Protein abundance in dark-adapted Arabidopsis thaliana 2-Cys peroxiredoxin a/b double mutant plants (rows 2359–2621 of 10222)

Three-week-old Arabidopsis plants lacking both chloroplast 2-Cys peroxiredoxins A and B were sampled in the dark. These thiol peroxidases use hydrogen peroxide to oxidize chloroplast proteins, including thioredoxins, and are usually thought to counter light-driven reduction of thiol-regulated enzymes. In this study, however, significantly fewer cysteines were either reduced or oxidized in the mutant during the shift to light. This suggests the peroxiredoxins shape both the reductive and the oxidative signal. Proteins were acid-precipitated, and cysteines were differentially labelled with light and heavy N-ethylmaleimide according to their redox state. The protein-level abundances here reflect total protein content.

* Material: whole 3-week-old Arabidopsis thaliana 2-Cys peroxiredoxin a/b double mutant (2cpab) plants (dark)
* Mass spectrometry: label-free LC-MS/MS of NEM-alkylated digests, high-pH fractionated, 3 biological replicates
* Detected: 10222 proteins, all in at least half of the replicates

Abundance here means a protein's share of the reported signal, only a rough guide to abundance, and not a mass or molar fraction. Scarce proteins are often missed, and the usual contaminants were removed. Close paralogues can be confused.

* APS2 ATP sulfurylase 2	54 ppm
* MPA24.11 At5g65760	54 ppm
* At4g28025 Chlorophyll A-B binding protein	54 ppm
* At1g12775 Pentatricopeptide repeat-containing protein At1g12775, mitochondrial	54 ppm
* At2g25280 AmmeMemoRadiSam system protein B	54 ppm
* DIM Delta(24)-sterol reductase	54 ppm
* FAB1D Putative 1-phosphatidylinositol-3-phosphate 5-kinase FAB1D	54 ppm
* CAND1 Cullin-associated NEDD8-dissociated protein 1	54 ppm
* TIC100 Protein TIC 100	54 ppm
* 4CLL7 4-coumarate--CoA ligase-like 7	54 ppm
* CYTB5-C Cytochrome B5 isoform C	54 ppm
* CPK21 Calcium-dependent protein kinase 21	54 ppm
* At5g35170 adenylate kinase	54 ppm
* PRP8A Pre-mRNA-processing-splicing factor 8A	54 ppm
* EGY2 Ethylene-dependent gravitropism-deficient and yellow-green-like 2	54 ppm
* RLF Reduced lateral root formation	54 ppm
* SBT35 Subtilase family protein	54 ppm
* RGP5 Probable UDP-arabinopyranose mutase 5	54 ppm
* UGT78D3 UDP-glycosyltransferase 78D3	54 ppm
* NET4A Protein NETWORKED 4A	54 ppm
* At2g44710 At2g44720/F16B22.21	54 ppm
* At3g06610 DNA-binding enhancer protein-like protein	53 ppm
* At4g31140 Glucan endo-1,3-beta-glucosidase 5	53 ppm
* At2g34510 Uncharacterized protein At2g34510	53 ppm
* SMD3B Small nuclear ribonucleoprotein SmD3b	53 ppm
* SWA2 Protein SLOW WALKER 2	53 ppm
* PPC1 Phosphoenolpyruvate carboxylase 1	53 ppm
* ECT3 YTH domain-containing protein ECT3	53 ppm
* HIT4 Protein HEAT INTOLERANT 4	53 ppm
* CSN4 COP9 signalosome complex subunit 4	53 ppm
* CSN2 COP9 signalosome complex subunit 2	53 ppm
* At5g38940 Germin-like protein	53 ppm
* SDH3-1 Succinate dehydrogenase subunit 3-1, mitochondrial	53 ppm
* WRKY6 WRKY transcription factor 6	53 ppm
* At4g08520 Coatomer subunit zeta-3	53 ppm
* At1g60420 Probable nucleoredoxin 1	53 ppm
* F15G16.210 Eukaryotic aspartyl protease family protein	53 ppm
* RS2Z33 Serine/arginine-rich splicing factor RS2Z33	53 ppm
* LIP2 Octanoyltransferase LIP2, mitochondrial	53 ppm
* At5g53930/K19P17_10 Transcriptional regulator ATRX-like protein	53 ppm
* At3g01790 At1g01640	53 ppm
* At4g18970 GDSL-like Lipase/Acylhydrolase superfamily protein	53 ppm
* MJC20.26 Prostaglandin E synthase 2	53 ppm
* At1g64710 Alcohol dehydrogenase-like 4	53 ppm
* CSN1 COP9 signalosome complex subunit 1	53 ppm
* At1g79010 NADH dehydrogenase [ubiquinone] iron-sulfur protein 8-A, mitochondrial	53 ppm
* MQD22.8 Plant invertase/pectin methylesterase inhibitor superfamily protein	53 ppm
* PTAC2 Pentatricopeptide repeat-containing protein At1g74850, chloroplastic	53 ppm
* At5g09700 Glycosyl hydrolase family protein	53 ppm
* PAF2 Proteasome subunit alpha type-1-B	53 ppm
* MAP2B Methionine aminopeptidase 2B	53 ppm
* At4g16380 Heavy metal transport/detoxification superfamily protein	53 ppm
* AT4G38370 Phosphoglycerate mutase family protein	53 ppm
* PUX4 Plant UBX domain-containing protein 4	53 ppm
* EDD1 Glycine--tRNA ligase, chloroplastic/mitochondrial 2	53 ppm
* CORI3 Cystine lyase CORI3	53 ppm
* RACK1C Small ribosomal subunit protein RACK1x	53 ppm
* GRXC5 Glutaredoxin-C5, chloroplastic	53 ppm
* SKD1 Protein SUPPRESSOR OF K(+) TRANSPORT GROWTH DEFECT 1	53 ppm
* B''BETA Serine/threonine protein phosphatase 2A regulatory subunit B''beta	53 ppm
* GDH2 Glutamate dehydrogenase 2	52 ppm
* PRP4KB non-specific serine/threonine protein kinase	52 ppm
* RABA2A Ras-related protein RABA2a	52 ppm
* MDAR2 Monodehydroascorbate reductase 2	52 ppm
* CCT5 T-complex protein 1 subunit epsilon	52 ppm
* SAP130A Spliceosome-associated protein 130 A	52 ppm
* SCPL49 Serine carboxypeptidase-like 49	52 ppm
* EXO Protein EXORDIUM	52 ppm
* At1g63660 GMP synthase (glutamine-hydrolyzing)	52 ppm
* At4g22360 SWIB complex BAF60b domain-containing protein	52 ppm
* VSR1 Vacuolar-sorting receptor 1	52 ppm
* MCD7.8 Pyruvate kinase	52 ppm
* GSDA Cytidine/deoxycytidylate deaminase family protein	52 ppm
* MDH2 Malate dehydrogenase 2, cytoplasmic	52 ppm
* PRMT14 Probable histone-arginine methyltransferase 1.4	52 ppm
* PME25 Probable pectinesterase/pectinesterase inhibitor 25	52 ppm
* AT2G42710 Ribosomal protein L1p/L10e family	52 ppm
* FLS1 Flavonol synthase/flavanone 3-hydroxylase	52 ppm
* MAP70.1 Microtubule-associated protein 70-1	52 ppm
* FTSH12 ATP-dependent zinc metalloprotease FTSH 12, chloroplastic	52 ppm
* At2g20060 50S ribosomal protein L4	52 ppm
* AT5G41770 Crooked neck protein, putative / cell cycle protein	52 ppm
* ACLA-3 ATP-citrate synthase alpha chain protein 3	52 ppm
* DXS 1-deoxy-D-xylulose-5-phosphate synthase, chloroplastic	52 ppm
* At2g44760 Dihydroorotate dehydrogenase (DUF3598)	52 ppm
* At5g20670 At5g20670	52 ppm
* GPX8 Probable glutathione peroxidase 8	52 ppm
* PMI1 Protein PLASTID MOVEMENT IMPAIRED 1	52 ppm
* RPL35AA Large ribosomal subunit protein eL33w	52 ppm
* RPL36A Large ribosomal subunit protein eL36z	52 ppm
* PTAC17 At1g80480	51 ppm
* BGAL1 Beta-galactosidase 1	51 ppm
* At1g56145 Leucine-rich repeat transmembrane protein kinase	51 ppm
* MXC17.8 AT5g24690/MXC17_8	51 ppm
* ALDH12A1 Delta-1-pyrroline-5-carboxylate dehydrogenase 12A1, mitochondrial	51 ppm
* AHL5 AT-hook motif nuclear-localized protein 5	51 ppm
* At2g43640 Signal recognition particle 14 kDa protein	51 ppm
* COX2 Cytochrome c oxidase subunit 2	51 ppm
* At4g00090 AT4g00090/F6N15_8	51 ppm
* At4g12830 AT4g12830/T20K18_180	51 ppm
* PUX1 Plant UBX domain-containing protein 1	51 ppm
* At4g12590 ER membrane protein complex subunit 3	51 ppm
* TFCB Tubulin-folding cofactor B	51 ppm
* COB COBRA-like protein	51 ppm
* DRP2B Dynamin-2B	51 ppm
* PIP1-5 Probable aquaporin PIP1-5	51 ppm
* PME35 Probable pectinesterase/pectinesterase inhibitor 35	51 ppm
* PVA11 Vesicle-associated protein 1-1	51 ppm
* PVA41 Vesicle-associated protein 4-1	51 ppm
* TOM7-1 Mitochondrial import receptor subunit TOM7-1	51 ppm
* UBP6 Ubiquitin carboxyl-terminal hydrolase 6	51 ppm
* At5g16730 WEB family protein At5g16730, chloroplastic	50 ppm
* WEE1 Wee1-like protein kinase	50 ppm
* LRX5 Leucine-rich repeat extensin-like protein 5	50 ppm
* ISPE 4-diphosphocytidyl-2-C-methyl-D-erythritol kinase, chloroplastic	50 ppm
* At3g25470 Bacterial hemolysin-like protein	50 ppm
* At2g31800 At2g31800	50 ppm
* SP1L3 Protein SPIRAL1-like 3	50 ppm
* PATL3 Patellin-3	50 ppm
* LARP6B La-related protein 6B	50 ppm
* UPL2 E3 ubiquitin-protein ligase UPL2	50 ppm
* EXA1 Protein ESSENTIAL FOR POTEXVIRUS ACCUMULATION 1	50 ppm
* MSRB6 Peptide methionine sulfoxide reductase B6	50 ppm
* T5L19.180 Protein phosphatase methylesterase 1	50 ppm
* AGT2 Alanine--glyoxylate aminotransferase 2 homolog 1, mitochondrial	50 ppm
* CML27 Probable calcium-binding protein CML27	50 ppm
* At1g54790 GDSL-like Lipase/Acylhydrolase superfamily protein	50 ppm
* GDH1 Glutamate dehydrogenase 1	50 ppm
* At3g16850 Pectin lyase-like superfamily protein	50 ppm
* At1g14650 Probable splicing factor 3A subunit 1	50 ppm
* EMB2731 ER membrane protein complex subunit 8/9 homolog	50 ppm
* VHA-G1 V-type proton ATPase subunit G1	50 ppm
* ENGB-2 AT5g11480/F15N18_70	50 ppm
* STR10 Rhodanese-like domain-containing protein 10	50 ppm
* DEGP8 Protease Do-like 8, chloroplastic	50 ppm
* VCS Enhancer of mRNA-decapping protein 4	50 ppm
* FCA Flowering time control protein FCA	50 ppm
* At1g31730 AP-4 complex subunit epsilon	50 ppm
* BSK1 Serine/threonine-protein kinase BSK1	50 ppm
* PUX5 Plant UBX domain-containing protein 5	50 ppm
* NUP1 Nuclear pore complex protein NUP1	50 ppm
* NSF Vesicle-fusing ATPase	50 ppm
* ACX1 Peroxisomal acyl-coenzyme A oxidase 1	50 ppm
* At2g26790 Pentatricopeptide repeat-containing protein At2g26790, mitochondrial	50 ppm
* AILP1 Aluminum induced protein with YGL and LRDR motifs	50 ppm
* At3g05760 AT3g05760/F10A16_5	50 ppm
* RER3 Protein RETICULATA-RELATED 3, chloroplastic	50 ppm
* CFM3A CRM-domain containing factor CFM3A, chloroplastic/mitochondrial	49 ppm
* At4g36390 CDK5RAP1-like protein	49 ppm
* At3g60370 peptidylprolyl isomerase	49 ppm
* PTP1 Protein-tyrosine-phosphatase PTP1	49 ppm
* At3g52920 RAB6-interacting golgin	49 ppm
* At1g64330 At1g64330	49 ppm
* IDH6 Isocitrate dehydrogenase [NAD] catalytic subunit 6, mitochondrial	49 ppm
* MRL1 Pentatricopeptide repeat-containing protein MRL1, chloroplastic	49 ppm
* RH53 DEAD-box ATP-dependent RNA helicase 53, mitochondrial	49 ppm
* SEC24B Protein transport protein SEC24 B	49 ppm
* MWD22.17 At5g51220	49 ppm
* HSK Homoserine kinase	49 ppm
* RDH2 Rhodanese homologue 2	49 ppm
* At2g17972 Expressed protein	49 ppm
* AGD4 ADP-ribosylation factor GTPase-activating protein	49 ppm
* KEA2 K(+) efflux antiporter 2, chloroplastic	49 ppm
* RABA4A Ras-related protein RABA4a	49 ppm
* RF9 Probable disease resistance protein RF9	49 ppm
* SNAT2 GCN5-related N-acetyltransferase 1, chloroplastic	49 ppm
* NFYC9 Nuclear transcription factor Y subunit C-9	49 ppm
* RBP47A Polyadenylate-binding protein RBP47A	49 ppm
* At3g29185 Glutamate NMDA receptor subunit epsilon-1, putative (DUF3598)	49 ppm
* At1g07830 Large ribosomal subunit protein uL29m	49 ppm
* At4g11160 Translation initiation factor 2, small GTP-binding protein	49 ppm
* At1g07790 Histone H2B.1	49 ppm
* NTRC NADPH-dependent thioredoxin reductase 3	49 ppm
* UCH2 Ubiquitin carboxyl-terminal hydrolase 2	49 ppm
* BAM1 Beta-amylase 1, chloroplastic	49 ppm
* hcf243 Chloroplast protein HCF243	49 ppm
* At3g24170 Glutathione reductase, cytosolic	49 ppm
* AL4 PHD finger protein ALFIN-LIKE 4	49 ppm
* PPT1 Phosphoenolpyruvate/phosphate translocator 1, chloroplastic	48 ppm
* AT1G35340 ATP-dependent protease La (LON) domain protein	48 ppm
* At3g54760 Dentin sialophosphoprotein-like protein	48 ppm
* HACL 2-hydroxyacyl-CoA lyase	48 ppm
* At3g03980 NADPH-dependent aldehyde reductase-like protein, chloroplastic	48 ppm
* EIF4B1 Eukaryotic translation initiation factor 4B1	48 ppm
* RBG6 Small ribosomal subunit protein mS86	48 ppm
* T32M21_200 AT5g04600/T32M21_200	48 ppm
* MSRB5 Peptide methionine sulfoxide reductase B5	48 ppm
* VLN4 Villin-4	48 ppm
* CSN8 COP9 signalosome complex subunit 8	48 ppm
* APM1 Aminopeptidase M1	48 ppm
* CAD7 Cinnamyl alcohol dehydrogenase 7	48 ppm
* At3g04780 PITH domain-containing protein At3g04780	48 ppm
* ALDH3H1 Aldehyde dehydrogenase family 3 member H1	48 ppm
* At1g10590 At1g10590/F20B24_1	48 ppm
* UGT71C5 UDP-glycosyltransferase 71C5	48 ppm
* AIM1 Peroxisomal fatty acid beta-oxidation multifunctional protein AIM1	48 ppm
* At2g17340 Damage-control phosphatase At2g17340	48 ppm
* F24K9.17 Small nuclear ribonucleoprotein G	48 ppm
* PROC1 Pyrroline-5-carboxylate reductase	48 ppm
* TAF6 Transcription initiation factor TFIID subunit 6	48 ppm
* BFRUCT3 Acid beta-fructofuranosidase 3, vacuolar	48 ppm
* LACS9 Long chain acyl-CoA synthetase 9, chloroplastic	48 ppm
* ADT2 Arogenate dehydratase/prephenate dehydratase 2, chloroplastic	48 ppm
* At2g47250 Probable pre-mRNA-splicing factor ATP-dependent RNA helicase DEAH3	48 ppm
* MPPalpha2 Probable mitochondrial-processing peptidase subunit alpha-2, chloroplastic/mitochondrial	48 ppm
* LECRK44 L-type lectin-domain containing receptor kinase IV.4	48 ppm
* At3g05500 REF/SRPP-like protein At3g05500	48 ppm
* OHP1 Light-harvesting complex-like protein OHP1, chloroplastic	48 ppm
* CCB1 Protein COFACTOR ASSEMBLY OF COMPLEX C SUBUNIT B CCB1, chloroplastic	48 ppm
* At2g23930 Probable small nuclear ribonucleoprotein G	48 ppm
* CYP21-4 Peptidyl-prolyl cis-trans isomerase CYP21-4	48 ppm
* RPP0C Large ribosomal subunit protein uL10x	48 ppm
* T3M22.5 Metallo-hydrolase/oxidoreductase superfamily protein	48 ppm
* CCD1 Carotenoid 9,10(9',10')-cleavage dioxygenase 1	48 ppm
* DJ1A Protein DJ-1 homolog A	48 ppm
* At2g15860 BAT2 domain protein	48 ppm
* At5g06120 ARM repeat superfamily protein	48 ppm
* At1g30880 Uncharacterized protein	48 ppm
* FAMT Farnesoic acid carboxyl-O-methyltransferase	47 ppm
* NAC078 NAC domain-containing protein 78	47 ppm
* UGT74D1 UDP-glucosyl transferase 74D1	47 ppm
* PDIL5-2 Protein disulfide-isomerase 5-2	47 ppm
* At1g66430 Probable fructokinase-6, chloroplastic	47 ppm
* At1g07360 Zinc finger CCCH domain-containing protein 4	47 ppm
* ndhI NAD(P)H-quinone oxidoreductase subunit I, chloroplastic	47 ppm
* MTERF4 Transcription termination factor MTERF4, chloroplastic	47 ppm
* At3g20790 NAD(P)-binding Rossmann-fold superfamily protein	47 ppm
* SNX1 Sorting nexin 1	47 ppm
* ORRM2 Organelle RRM domain-containing protein 2, mitochondrial	47 ppm
* PTEN2A Phosphatidylinositol 3,4,5-trisphosphate 3-phosphatase and protein-tyrosine-phosphatase PTEN2A	47 ppm
* DIR6 Dirigent protein 6	47 ppm
* At3g11780 MD-2-related lipid recognition domain-containing protein / ML domain-containing protein	47 ppm
* At1g48610 Putative DNA-binding protein At1g48610	47 ppm
* RH5 DEAD-box ATP-dependent RNA helicase 5	47 ppm
* CYP19-2 Peptidyl-prolyl cis-trans isomerase CYP19-2	47 ppm
* FUM2 Fumarate hydratase 2	47 ppm
* CYP97C1 Carotene epsilon-monooxygenase, chloroplastic	47 ppm
* LAP2 Leucine aminopeptidase 2, chloroplastic	47 ppm
* SMC3 Structural maintenance of chromosomes protein 3	47 ppm
* BGAL2 Beta-galactosidase	47 ppm
* NRP2 NAP1-related protein 2	47 ppm
* E1-BETA-2 Pyruvate dehydrogenase E1 component subunit beta-3, chloroplastic	47 ppm
* SEC10b Exocyst complex component SEC10b	47 ppm
* RAP74 Transcription initiation factor IIF subunit alpha	47 ppm
* T22I11.11 Secondary thiamine-phosphate synthase enzyme	47 ppm
* CML14 Probable calcium-binding protein CML14	47 ppm
* MSJ1.26 DNA polymerase V family	47 ppm
* PLIM2B LIM domain-containing protein PLIM2b	47 ppm
* ABH1 Nuclear cap-binding protein subunit 1	47 ppm
* DDL FHA domain-containing protein DDL	47 ppm
* PDIL5-4 PDI-like 5-4	47 ppm
* AT5G06110 Cell division related protein-like	47 ppm
* SBT1.8 Subtilisin-like protease SBT1.8	47 ppm
* At3g02770 Putative 4-hydroxy-4-methyl-2-oxoglutarate aldolase 1	47 ppm
* ACT11 Actin-11	47 ppm
* At4g29520 Nucleophosmin	47 ppm
* NHL12 NDR1/HIN1-like protein 12	47 ppm
* CYP83A1 Cytochrome P450 83A1	47 ppm
* IQD32 Protein IQ-DOMAIN 32	47 ppm
* PVA13 Vesicle-associated protein 1-3	47 ppm
* VIP5 Protein RTF1 homolog	47 ppm
* FAX1 Protein FATTY ACID EXPORT 1, chloroplastic	47 ppm
* AP4M AP-4 complex subunit mu	46 ppm